**Pseudomonas putida PP_3091 (ImcF-like family protein)**

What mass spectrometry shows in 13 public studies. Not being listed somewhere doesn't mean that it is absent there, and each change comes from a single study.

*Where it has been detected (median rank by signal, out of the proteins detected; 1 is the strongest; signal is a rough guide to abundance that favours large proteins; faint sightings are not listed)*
• cultured cells: no. 740 of 1900 (13 studies, middle half 320 to 950)

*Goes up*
• engineered Pseudomonas putida KT2440 strain 2162 cells; fleQ deletion vs parent strain: 9.9x (n=4)
• cells of engineered Pseudomonas putida KT2440 strains; evolved strain LSM1 vs parental strain JE3692, both in glucose minimal medium: 2x (n=4)
• cells of engineered Pseudomonas putida KT2440 strains; evolved strain LSM1 vs parental strain JE3692, both in high sugar mixture medium: 13x (n=4)
• Pseudomonas putida KT2440 engineered strain 2595; 24 h vs 8 h in deepwell plates: 1.8x (n=3)
• Pseudomonas putida KT2440 engineered strain 2595; 48 h vs 8 h in deepwell plates: 1.7x (n=3)
• Pseudomonas putida KT2440 engineered strain 2595; 24 h vs 8 h in tubes: 1.7x (n=3)
• Pseudomonas putida KT2440 cells in early exponential growth; 0.2 mM NaF vs no NaF in crcB deletion: 2.1x (n=3)

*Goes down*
• engineered Pseudomonas putida KT2440 strain 2162 cells; gacA deletion vs parent strain: quantified only in parent 2162 (n=4)
• engineered Pseudomonas putida KT2440 strain grown in M9 minimal medium; L-malate added to D-alanine vs D-alanine alone: 1.6x (n=3)
• Pseudomonas putida KT2440 CRISPRi strains engineered for isoprenol production; CRISPRi PP_0368+PP_0528+PP_0812 vs control strain: 2.5x (n=3)
• Pseudomonas putida KT2440 CRISPRi strains engineered for isoprenol production; CRISPRi PP_0751+PP_4191 vs control strain: 3.7x (n=3)
• Pseudomonas putida KT2440 CRISPRi strains engineered for isoprenol production; CRISPRi PP_0812+PP_0813 vs control strain: 4.2x (n=3)
• Pseudomonas putida KT2440 CRISPRi strains engineered for isoprenol production; CRISPRi PP_0812+PP_0815+PP_4189 vs control strain: 3.4x (n=3)
• Pseudomonas putida KT2440 CRISPRi strains engineered for isoprenol production; CRISPRi PP_0812+PP_2136 vs control strain: 2.9x (n=3)
• genome-reduced Pseudomonas putida KT2440 SEM1.4 cells grown on acetate minimal medium; acetate-evolved clone vs parental strain, both grown in 100 mM acetate: quantified only in Parental (n=4)
• genome-reduced Pseudomonas putida KT2440 SEM1.4 cells grown on acetate minimal medium; gacA E197K and fabB L77P double mutant vs parental strain, both grown in 100 mM acetate: quantified only in Parental (n=4)